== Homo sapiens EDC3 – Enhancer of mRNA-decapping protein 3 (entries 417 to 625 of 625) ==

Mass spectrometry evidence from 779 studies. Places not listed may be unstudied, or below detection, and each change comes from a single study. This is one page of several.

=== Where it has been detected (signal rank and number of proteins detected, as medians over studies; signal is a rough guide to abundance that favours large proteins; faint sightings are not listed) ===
- AC16 cells	#3500 of 6500 (2 studies, 3200 to 3700)
- iPSC-derived astrocytes	#3600 of 6900 (2 studies, 2800 to 4400)
- HSMM-C3 cells	#2800 of 4100 (1 study)
- LM3 cells	#3200 of 5300 (1 study)
- breast tumor	#3600 of 6700 (1 study)
- A549-ACE2 cells (Homo sapiens with Severe acute respiratory syndrome-related coronavirus)	#3000 of 4800 (1 study)
- iPSC-derived microglia	#3500 of 6500 (1 study)
- brain microvascular endothelial cells	#3200 of 5300 (3 studies, 3000 to 3800)
- HPNE cells	#3100 of 4900 (1 study)
- SaOS-2 cells	#3200 of 5400 (2 studies, 2100 to 4300)
- aortic smooth muscle cells	#3200 of 5300 (1 study)
- granulosa cells	#3300 of 5700 (1 study)
- EA.hy926 cells	#3900 of 7900 (2 studies, 3800 to 4000)
- synovial fibroblasts	#3400 of 6000 (1 study)
- HCC1937 cells	#2800 of 4100 (1 study)
- colon goblet cells	#3600 of 6800 (1 study)
- THP-1 macrophages (Homo sapiens with Vaccinia virus)	#3800 of 7200 (1 study)
- BT40 cells	#3100 of 4600 (1 study)
- pancreas	#3300 of 5400 (2 studies, 3100 to 3500)
- OV231 cells	#3800 of 7200 (1 study)
- peripheral blood AML blasts	#3400 of 5500 (1 study)
- dental pulp stem cells	#3000 of 4400 (1 study)
- peripheral blood mononuclear cells	#3500 of 6100 (4 studies, 2800 to 4100)
- pancreatic tumor	#4100 of 8200 (2 studies, 3200 to 5000)
- PEO1 cells	#3600 of 6300 (1 study)
- iPSC-derived macrophages	#4400 of 9100 (1 study)
- GP2d cells	#3600 of 6200 (1 study)
- fibroblasts (Homo sapiens with Human betaherpesvirus 5)	#3800 of 6900 (1 study)
- SU.86.86 cells	#4100 of 7900 (1 study)
- liver sinusoidal endothelial cells	#3800 of 6800 (1 study)
- cultured adipocytes	#3600 of 6000 (1 study)
- liver metastasis	#3900 of 7000 (1 study)
- LGG275 astrocytoma cells	#3400 of 5300 (1 study)
- placenta barrier model	#3900 of 7000 (1 study)
- DU145 cells	#3600 of 6200 (2 studies, 3300 to 3900)
- dermal microvascular endothelial cells	#3800 of 6700 (2 studies, 3400 to 4200)
- H441 cells	#4100 of 7700 (2 studies, 4000 to 4300)
- germinal vesicle oocytes	#3700 of 6000 (1 study)
- A549 cells (Homo sapiens with Influenza B virus)	#3500 of 5300 (1 study)
- microglia	#4100 of 7200 (1 study)
- prefrontal cortex	#4500 of 8500 (1 study)
- DKFZ-BT66 cells	#3700 of 5700 (1 study)
- blastocyst	#3800 of 5800 (1 study)
- differentiated neural progenitor cells	#3900 of 5900 (1 study)
- enteroids	#4000 of 6300 (1 study)
- head and neck squamous cell carcinoma tumor	#4800 of 9200 (1 study)
- exocrine pancreas parenchyma	#3900 of 5900 (1 study)
- AML cells	#3800 of 5700 (3 studies, 2500 to 3900)
- DKFZ-BT40 cells	#3800 of 5600 (1 study)
- vertebra bone marrow	#3800 of 5400 (1 study)
- EGI-1 cells	#3900 of 5800 (1 study)
- hepatic stellate cells	#4100 of 6400 (1 study)
- H1299 cells	#4500 of 7500 (2 studies, 4300 to 4700)
- pancreatic islets	#4400 of 6900 (1 study)
- 2-cell embryo	#4200 of 6100 (1 study)
- HUVEC-CS cells	#4100 of 5900 (1 study)
- prostate cancer organoids	#4600 of 7100 (1 study)
- jejunal mucosa	#4400 of 6400 (1 study)
- jejunal enteroids	#4500 of 6700 (1 study)
- A549 cells (Homo sapiens with Influenza A virus)	#5200 of 8600 (3 studies, 3100 to 5500)
- kidney tubulointerstitium	#4700 of 6800 (1 study)
- IMR-90 cells	#5200 of 7500 (1 study)

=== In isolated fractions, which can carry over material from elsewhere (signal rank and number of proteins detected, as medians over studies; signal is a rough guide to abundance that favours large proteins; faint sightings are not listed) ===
- HEK293T cells, microsomes	#950 of 5600 (1 study)
- iPSC-derived motor neurons, synaptosomes	#910 of 3300 (1 study)
- fibroblasts, organelles (Homo sapiens with Murine respirovirus)	#1300 of 6700 (1 study)
- fibroblasts, organelles	#1500 of 6700 (1 study)
- fibroblasts, cytosol	#1400 of 6100 (1 study)
- fibroblasts, cytosol (Homo sapiens with Murine respirovirus)	#1600 of 5900 (1 study)

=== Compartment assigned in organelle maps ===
- nucleus (UniProt gives cytoplasm and p-body)	U2OS cells, THP-1 cells
- cytosol, including cytoskeleton	HCC827 cells, U251 cells

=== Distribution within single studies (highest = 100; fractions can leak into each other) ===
- haematopoietic and lymphoid cancer cell lines 100, autonomic ganglia cancer cell lines 78, bone cancer cell lines 75, large intestine cancer cell lines 67, down to pleura cancer cell lines 38
- ML-2 cells 100, SET-2 cells 100, HEL92.1.7 cells 95, HL-60 cells 93, down to MOLM-13 cells 44
- HEK293T cells 100, Jurkat cells 76, SK-N-AS cells 63, CAL-33 cells 46
- HuH-6 cells 100, PLC/PRF/5 cells 85, HuH-1 cells 80, Huh7 cells 70, down to SNU-387 cells 26
- LPS141 cells 100, SK-MEL-147 cells 71, K562 cells 62, SK-MEL-2 cells 61, down to BLM cells 39
- Panc 10.05 cells 100, PANC-1 cells 93, MIA PaCa-2 cells 77, HPAC cells 64, down to AsPC-1 cells 48
- Huh-6 cells 100, PLC/PRF/5 cells 84, HuH-1 cells 81, Huh7 cells 70, down to SNU-387 cells 26
- fractions of neural stem cells: cytosol 100, whole 81, nucleus 36
- K562 cells 100, MOLM-16 cells 60, NOMO-1 cells 47
- fractions of HEK293T cells: REEP5-positive ER membrane vesicles 100, microsomes 86, whole 56
- fractions of HEK293T cells: microsomes 100, SEC61b-positive ER membrane vesicles 53, whole 51

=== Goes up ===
- EBV infection (4 days) vs uninfected — primary B cells isolated from human peripheral blood and cultured — 1.4× (n=3)
- EBV infection (7 days) vs uninfected — primary B cells isolated from human peripheral blood and cultured — 1.3× (n=3)
- BT-549 triple-negative breast cancer cells vs non-tumorigenic MCF-10A cells — human BT-549 breast cancer cells vs human MCF-10A breast epithelial cells — 1.7× (n=9)
- SARS-CoV-2 infection (24 h) vs mock — human Calu-3 cells — 1.6× (n=3)
- 48 h after BCR stimulation vs before stimulation — primary chronic lymphocytic leukemia B cells from peripheral blood of patients, cultured ex vivo — 1.5× (n=6)
- heat shock vs control — crude chromatin fraction of human HEK293 cells — 1.8× (n=3)
- heat shock followed by recovery vs control — crude chromatin fraction of human HEK293 cells — 1.5× (n=3)
- Httex1 72Q vs Httex1 16Q — urea-soluble insoluble fraction of human HEK293 cells transfected with huntingtin exon 1 constructs — 13× (n=3)
- Httex1 72Q-GFP vs GFP alone — urea-soluble insoluble fraction of human HEK293 cells transfected with huntingtin exon 1 constructs — 17× (n=3)
- Ngn2-induced neurons (18 days) vs hiPSCs — human hiPSC-derived Ngn2-induced neurons vs human hiPSCs — 1.7× (n=2)
- iPSC 201B7 vs parental dermal fibroblasts — human induced pluripotent stem cells 201B7 vs human dermal fibroblasts HDF1388 in culture — 1.6× (n=3)
- hepatocellular carcinoma tumor vs adjacent non-tumor tissue — liver tissue from patients with hepatocellular carcinoma — 2.9× (n=124)
- M1 polarization (LPS + IFN-gamma) vs M2 polarization (IL-4 + IL-13) — in vitro polarized macrophages derived from blood monocytes of healthy donors — 2× (n=3)
- differentiated vs undifferentiated, wild type — human SH-SY5Y neuroblastoma cells — 1.5× (n=3)
- Semliki Forest virus infection vs mock — human THP-1 cells — 1.6× (n=4)
- H2O2 (5 min) vs untreated — chromatin fraction of human U2OS cells — 2× (n=4)
- H2O2 (20 min) vs untreated — chromatin fraction of human U2OS cells — 2.2× (n=4)
- H2O2 (60 min) vs untreated — chromatin fraction of human U2OS cells — 2.4× (n=4)

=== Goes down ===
- osteogenic induction for 14 days vs growth medium (day 0), mock control cells — human ASC/TERT1 adipose-derived mesenchymal stem cells carrying an empty vector — 1.9× (n=3)
- embryoid body differentiation vs undifferentiated stem cells — embryoid bodies differentiated from human HS980 embryonic stem cells vs human HS980 embryonic stem cells — 1.3× (n=3)
- cysteine-free medium vs complete medium (24 h) — human HEK293T cells — 1.6× (n=4)
- 14 days on 3D PDMS scaffolds vs day 0 — CD34-positive hematopoietic stem cells from mobilized peripheral blood of healthy donors, expanded in vitro — 1.6× (n=4)
- PSTK knockout vs wild type — human HT-1080 cells — 1.6× (n=5)
- PSTK knockout vs wild type, both treated with BSO — human HT-1080 cells — 1.9× (n=5)
- day 7 vs day 0 of differentiation — human imBMEP-A immortalized bone marrow erythroid progenitor cells — 3× (n=8)
- day 2 vs day 0 of neuronal differentiation — H9 human embryonic stem cells differentiating into induced neurons by NGN2 induction — 1.3× (n=2)
- day 4 vs day 0 of neuronal differentiation — H9 human embryonic stem cells differentiating into induced neurons by NGN2 induction — 1.4× (n=2)
- day 6 vs day 0 of neuronal differentiation — H9 human embryonic stem cells differentiating into induced neurons by NGN2 induction — 1.3× (n=2)
- day 8 vs day 0 of neuronal differentiation — H9 human embryonic stem cells differentiating into induced neurons by NGN2 induction — 1.3× (n=2)
- day 7 of differentiation vs day 0 iPSCs — human Ff-I01 iPSCs differentiated into hepatocyte-like cells in 2D culture — 1.5× (n=3)
- day 9 of differentiation vs day 0 iPSCs — human Ff-I01 iPSCs differentiated into hepatocyte-like cells in 2D culture — 1.6× (n=3)
- day 11 of differentiation vs day 0 iPSCs — human Ff-I01 iPSCs differentiated into hepatocyte-like cells in 2D culture — 1.6× (n=3)
- day 13 of differentiation vs day 0 iPSCs — human Ff-I01 iPSCs differentiated into hepatocyte-like cells in 2D culture — 1.7× (n=3); this study has 2 more such comparisons
- palbociclib (7 days) vs DMSO, in serum-containing medium — human MDA-MB-231 breast cancer cells — 1.6× (n=2)
- palbociclib (7 days) vs DMSO, serum-free medium for the last 24 h — human MDA-MB-231 breast cancer cells — 1.4× (n=3)
- day 8 vs day 0 of neuronal induction, 2D culture — human ReNcell neural stem cells differentiated into neurons — 1.5× (n=2)
- day 18 vs day 0 of neuronal induction, 2D culture — human ReNcell neural stem cells differentiated into neurons — 1.5× (n=2)
- day 18 vs day 0 of neuronal induction, 3D culture — human ReNcell neural stem cells differentiated into neurons — 1.4× (n=2)

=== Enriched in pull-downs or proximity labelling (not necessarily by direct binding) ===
- CAR-BirA BioID vs control construct — streptavidin pull-downs from human 16HBE bronchial epithelial cells — quantified only in CAR-BirA (n=4)
- StcE E447D pull-down vs unenriched lysate — StcE E447D mucin pull-downs from human Capan-2 pancreatic cancer cell lysate vs human Capan-2 pancreatic cancer cell lysate — 14× (n=3)
- TurboID-KCNK3 pull-down vs YFP or empty-vector control — streptavidin pull-downs of biotinylated proteins from human cells expressing TurboID constructs — 14× (n=4)
- N-terminally tagged ULK1 proximity labeling vs HA-miniTURBO-GFP — miniTURBO proximity-labeling pull-downs from human cells stably expressing HA-miniTURBO constructs — 2.8× (n=3)
- C-terminally tagged ULK1 proximity labeling vs HA-miniTURBO-GFP — miniTURBO proximity-labeling pull-downs from human cells stably expressing HA-miniTURBO constructs — 3.7× (n=3)
- XRN1 pull-down vs GFP pull-down, mock-infected — immunoprecipitates from cultured human cells — quantified only in XRN1 mock (n=2)
- BirA*-GR pull-down vs BirA* alone, both vehicle-treated — BioID streptavidin pull-downs of BirA*-GR from human Flp-In T-REx 293 cells vs streptavidin pull-downs of BirA* control from human Flp-In T-REx 293 cells — 54× (n=2)
- ADAR1 p150 EAA mutant bait vs GFP control bait, no interferon — tagged-bait pull-downs from human Flp-In T-REx 293 cells — 2.3× (n=3)
- RNA1.2 sense probe vs antisense probe — lncRNA RAP-MS pull-downs from human foreskin fibroblasts lytically infected with HCMV Toledo — quantified only in RNA1.2 sense (n=2)
- RNA4.9 sense probe vs antisense probe — lncRNA RAP-MS pull-downs from human foreskin fibroblasts lytically infected with HCMV Toledo — quantified only in RNA4.9 sense (n=2)
- TurboID-PARP7 pull-down vs parental cells without TurboID — streptavidin pull-downs of biotinylated proteins from human HAP1 cells — quantified only in TurboID-PARP7 (n=3)
- TurboID-PIM1 pull-down vs TurboID alone — streptavidin pull-downs from PIM1-knockout human HBL1 DLBCL cells — 4× (n=4)
- RNPS1 C-terminal deletion-TurboID vs NLS-TurboID control — streptavidin pull-downs of biotinylated proteins from human HEK293 Flp-In T-REx cells expressing FLAG-TurboID constructs — 2.1× (n=4)
- RNPS1 RRM-TurboID vs NLS-TurboID control — streptavidin pull-downs of biotinylated proteins from human HEK293 Flp-In T-REx cells expressing FLAG-TurboID constructs — 2.5× (n=4)
- TurboID-SCAPER pull-down vs untagged cells, both with combretastatin A4 — streptavidin pull-downs of biotinylated proteins from human Flp-In T-REx HEK293 cells — 5.4× (n=2)
- RAB5C-SAMM50 split-TurboID vs SAMM50 C-terminal half alone, steady state — streptavidin pull-downs of biotinylated proteins from human HEK293 cells expressing split-TurboID constructs — quantified only in RAB5C-SAMM50 split (n=3)
- wild-type TTP-APEX2 pull-down vs GFP-APEX2 pull-down — streptavidin pull-downs of APEX2-labelled proteins from human HEK293 cells expressing APEX2-fused constructs — 4× (n=3)
- HA-miniTurboID-DPP9 S730A pull-down vs cells without bait, both with thapsigargin — streptavidin pull-downs of biotinylated proteins from human HEK293 DPP9 knockout Flp-In T-REx cells — 8.5× (n=2)
- FLAG-SCRIB pull-down vs control pull-down — anti-FLAG pull-downs from human HEK293T cells — quantified only in SCRIB bait (n=9)
- wild-type eGFP-FUS co-IP vs FLAG-eGFP control co-IP — anti-GFP co-IPs from human HEK293T cells expressing eGFP-tagged proteins — quantified only in WT FUS (n=3)
- TurboID-FOXQ1 pull-down vs TurboID alone — streptavidin pull-downs from human HEK293T cells expressing TurboID, treated with biotin — 2.6× (n=4)
- APEX2-SEC23B vs APEX2 alone, in parental cells — human 293T cells expressing APEX2 alone or APEX2-tagged ER exit site components — quantified only in PAR SEC23B (n=4)
- APEX2-SEC23B vs APEX2 alone, in TECPR2 mutant cells — human 293T cells expressing APEX2 alone or APEX2-tagged ER exit site components — 2.1× (n=4)
- APEX2-SEC24A vs APEX2 alone, in TECPR2 mutant cells — human 293T cells expressing APEX2 alone or APEX2-tagged ER exit site components — 2.6× (n=4)
- APEX2-SEC31A vs APEX2 alone, in TECPR2 mutant cells — human 293T cells expressing APEX2 alone or APEX2-tagged ER exit site components — 2.5× (n=4)
- TRMT112-BirA* pull-down vs eGFP-BirA* — BioID streptavidin pull-downs from human HEK293T cells — 2.4× (n=5)
- ZNF746 miniTurbo pull-down (DMSO) vs NLS-miniTurbo control — streptavidin pull-downs of biotinylated proteins from human HEK293T cells expressing miniTurbo fusions — 2.7× (n=3)
- anti-GFP vs anti-IgG pull-down, cells expressing GFP — immunoprecipitates from human HEK293T cells — quantified only in anti-GFP, GFP (n=3)
- anti-GFP vs anti-IgG pull-down, cells expressing GFP-SPP — immunoprecipitates from human HEK293T cells — quantified only in anti-GFP, GFP-SPP (n=3)
- anti-GFP vs anti-IgG pull-down, cells expressing mRFP-Q74 and GFP — immunoprecipitates from human HEK293T cells — quantified only in anti-GFP, Q74+GFP (n=3)
- anti-GFP vs anti-IgG pull-down, cells expressing mRFP-Q74 and GFP-SPP — immunoprecipitates from human HEK293T cells — quantified only in anti-GFP, Q74+SPP (n=3)
- wild-type TTP-APEX2 pull-down vs GFP-APEX2 control — streptavidin pull-downs of APEX2-labelled proteins from doxycycline-induced human HEK293T cells expressing APEX2 fusion constructs — 4.2× (n=3)
- wild-type ZFP36L1-APEX2 pull-down vs GFP-APEX2 control — streptavidin pull-downs of APEX2-labelled proteins from human HEK293T cells expressing APEX2 fusion constructs — 2.6× (n=3)
- TurboID::SQSTM1 pull-down vs TurboID alone — streptavidin pull-downs of biotinylated proteins from human HEK-293T cells transduced with lentiviral constructs — 3× (n=4)
- split TurboID tau repeat domain proximity labeling vs mock transfection — streptavidin pull-downs of biotinylated proteins from human HEK293T cells — quantified only in split TurboID TauRD (n=6)
- AKAP2 pull-down vs empty vector pull-down — Strep-Tactin pull-downs from human HEK293T cells — quantified only in AKAP2 bait (n=3)
- MCP-HSF1-VIRF2 pull-down vs unfused MCP pull-down — anti-FLAG pull-downs from human HEK293T cells expressing dCas9 and a CXCR4-targeting gRNA — quantified only in HSF1-VIRF2 (n=4)
- MCP-VIRF2-HSF1 pull-down vs unfused MCP pull-down — anti-FLAG pull-downs from human HEK293T cells expressing dCas9 and a CXCR4-targeting gRNA — quantified only in VIRF2-HSF1 (n=4)
- MCP-MLLx3-HSF1 pull-down vs unfused MCP pull-down — anti-FLAG pull-downs from human HEK293T cells expressing dCas9 and a CXCR4-targeting gRNA — quantified only in MLLx3-HSF1 (n=4)
- MCP-HSF1-BEL1 pull-down vs unfused MCP pull-down — anti-FLAG pull-downs from human HEK293T cells expressing dCas9 and a CXCR4-targeting gRNA — quantified only in HSF1-BEL1 (n=4); this study has 4 more such comparisons
- CEP63 pull-down vs no-antibody control, DMSO-treated — centrosome-bait immunoprecipitates from iPSC-derived human neural stem cells (day 15) — quantified only in CEP63 DMSO (n=4)
- Kv1.3-TurboID fusion pull-down vs non-TurboID control pull-down — streptavidin pull-downs of biotinylated proteins from human Jurkat T cells — quantified only in Kv1.3-TurboID (n=3)
- NDP52 IP vs control IP, both irradiated — human Group 3 medulloblastoma cells — 2.2× (n=3)
- IFNAR2-TurboID vs Lyn11-GFP-TurboID, no IFN-α2 — streptavidin pull-downs of biotinylated proteins from human MRC-5/hTERT lung fibroblasts expressing TurboID fusions — 15× (n=3)
- IFNAR2-TurboID vs Lyn11-GFP-TurboID, both with IFN-α2 for 20 min — streptavidin pull-downs of biotinylated proteins from human MRC-5/hTERT lung fibroblasts expressing TurboID fusions — 55× (n=3)
- IFNAR2-TurboID vs Lyn11-GFP-TurboID, both with IFN-α2 for 60 min — streptavidin pull-downs of biotinylated proteins from human MRC-5/hTERT lung fibroblasts expressing TurboID fusions — 36× (n=3)
- TurboID-CSN5 with biotin vs without biotin — streptavidin pull-downs from human RPMI8226 cells expressing TurboID-CSN5 — 2.4× (n=3)
- APEX2-CCNF biotinylation with biotin-phenol vs without biotin-phenol — streptavidin pull-downs from human SH-SY5Y cells stably expressing myc-APEX2-CCNF — 3× (n=3)

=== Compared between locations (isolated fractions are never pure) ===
- nucleus vs cytosol, resting cells — Homo sapiens CD4+ T cells — 1.7× higher (n=3)
- cultured fibroblasts vs cultured keratinocytes — Homo sapiens — 2.4× higher (n=5)
- fibroblasts vs iPSCs — Homo sapiens — 1.4× lower (n=3)
- foreskin fibroblasts vs HS980 embryonic stem cells — Homo sapiens — 1.4× lower (n=3)
- microsomes vs cell lysate — human HEK293T cells expressing cleavable epitope-tagged REEP5 — 1.5× higher (n=3)
- microsomes vs cell lysate — human HEK293T cells expressing cleavable epitope-tagged SEC61b — 1.8× higher (n=3)
- HepG2 cells vs PH5CH hepatocytes — Homo sapiens — 1.6× higher (n=3)
- nucleus vs whole cell input — human neural stem cells — 2.3× lower (n=4)
- nucleus vs cytosol — human neural stem cells — 2.8× lower (n=4)
- hSYN1::dTomato+ neurons vs SOX2::EGFP+ progenitors at day 90 — Homo sapiens — 1.3× higher (n=3)
- PC3 vs 22RV1 cells, both vehicle controls in full medium — Homo sapiens — 1.7× lower (n=2)

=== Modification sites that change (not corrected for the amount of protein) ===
- K139 acetylation (Q96F86): MS-275 (3 µM, 24 h) vs untreated — human HAP1 cells — 1.9× higher (n=3)
- S131 phosphorylation (Q96F86): hypoxia and glucose deprivation vs normoxia and glucose-replete — human 5637 bladder cancer cells — 3.1× lower (n=3)
- S131 phosphorylation (Q96F86): CT45 siRNA vs control siRNA, untreated — human 59M ovarian cancer cells — 2.4× lower (n=4)
- S131 phosphorylation (Q96F86): MRTX1257 (24 h) vs DMSO — human NCI-H358 lung cancer cells — 1.4× lower (n=4)
- S131 phosphorylation (Q96F86): cisplatin for 24 h vs untreated, V5 control cells — human OVCAR5 ovarian cancer cells — 1.7× higher (n=4)
- S131 phosphorylation (Q96F86): cisplatin for 24 h vs untreated, V5-CT45 cells — human OVCAR5 ovarian cancer cells — 1.8× higher (n=4)
- S131 phosphorylation (Q96F86): copanlisib plus subasumstat (24 h) vs vehicle control (24 h) — human pancreatic ductal adenocarcinoma cells — 1.9× lower (n=3)
- S131 phosphorylation (Q96F86): USP7 inhibitor (2 h) vs untreated — human retinal pigment epithelial cells — 1.4× lower (n=3)
- S131 phosphorylation (Q96F86): USP7 inhibitor (4 h) vs untreated — human retinal pigment epithelial cells — 1.7× lower (n=2)
- S131 phosphorylation (Q96F86): 2 µM rosiglitazone vs solvent control — differentiated human SGBS adipocytes at day 12 — 1.6× higher (n=4)
- S131 phosphorylation (Q96F86): MRTX1257 (24 h) vs DMSO — human SW837 colorectal cancer cells — 1.6× lower (n=4)
- S131 phosphorylation (Q96F86): hypoxia and glucose deprivation vs normoxia and glucose-replete — human T24 bladder cancer cells — 2.8× lower (n=3)
- S138 phosphorylation (Q96F86): 2 µM rosiglitazone vs solvent control — differentiated human SGBS adipocytes at day 12 — 1.6× higher (n=4)
- S140 phosphorylation (Q96F86): Prostetin (250 nM, 1 h) vs DMSO, both stimulated with bFGF — human D425 medulloblastoma cells — 1.4× higher (n=3)
- S140 phosphorylation (Q96F86): lapatinib (24 h) vs DMSO — human OE19 oesophageal adenocarcinoma cells — 2.7× lower (n=3)
- S140 phosphorylation (Q96F86): vvDD-IL2 vaccinia virus infection vs mock — human PANC-1 pancreatic carcinoma cells — 1.6× lower (n=4)
- S148 phosphorylation (Q96F86): okadaic acid vs untreated — human retinal pigment epithelial cells — 1.4× higher (n=3)
- S161 phosphorylation (Q96F86): MRTX1257 (24 h) vs DMSO — human NCI-H358 lung cancer cells — 1.6× lower (n=4)
- S161 phosphorylation (Q96F86): 10% serum (10 min) vs untreated — human HaCaT cells — 2.5× higher (n=4)
- S161 phosphorylation (Q96F86): activation for 6 h vs unstimulated — human Jurkat T cells — 1.8× lower (n=3)
- S161 phosphorylation (Q96F86): 2 µM rosiglitazone vs solvent control — differentiated human SGBS adipocytes at day 12 — 5.6× higher (n=4)
- S161 phosphorylation (Q96F86): differentiated adipocytes (solvent) vs preadipocytes — differentiated human SGBS adipocytes at day 12 vs human SGBS preadipocytes — 4.1× lower (n=4)
- S161 phosphorylation (Q96F86): MRTX1257 (24 h) vs DMSO — human SW837 colorectal cancer cells — 1.6× lower (n=4)
- T173 phosphorylation (Q96F86): 30 min anti-IgM stimulation vs unstimulated, both with DMSO solvent — human BL-2 Burkitt lymphoma cells — 1.8× lower (n=2)
- T173 phosphorylation (Q96F86): MRTX1257 (24 h) vs DMSO — human NCI-H358 lung cancer cells — 1.9× lower (n=4)
- T173 phosphorylation (Q96F86): copanlisib (24 h) vs vehicle control (24 h) — human pancreatic ductal adenocarcinoma cells — 2.3× lower (n=3)
- T173 phosphorylation (Q96F86): copanlisib plus subasumstat (24 h) vs vehicle control (24 h) — human pancreatic ductal adenocarcinoma cells — 2.2× lower (n=3)
- T173 phosphorylation (Q96F86): 4 days vs 0 min of differentiation — human pluripotent stem cells differentiating into cerebral organoids — 1.7× lower (n=4)
- T173 phosphorylation (Q96F86): 8 days vs 0 min of differentiation — human pluripotent stem cells differentiating into cerebral organoids — 1.7× lower (n=4)
- T173 phosphorylation (Q96F86): MRTX1257 (24 h) vs DMSO — human SW837 colorectal cancer cells — 1.4× lower (n=4)
- Y225 phosphorylation (Q96F86): 30 min anti-IgM stimulation vs unstimulated, both with DMSO solvent — human BL-2 Burkitt lymphoma cells — 3.5× higher (n=2)